== EZR (FERM domain-containing protein), Cavia porcellus ==

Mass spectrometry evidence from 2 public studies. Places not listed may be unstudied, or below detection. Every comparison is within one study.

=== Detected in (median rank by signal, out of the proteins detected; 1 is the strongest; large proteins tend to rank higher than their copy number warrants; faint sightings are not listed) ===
• choroid; no. 98 of 6700 (1 study)
• sclera; no. 170 of 6100 (1 study)
• retina; no. 290 of 6600 (1 study)
• cochlea; no. 470 of 1300 (1 study)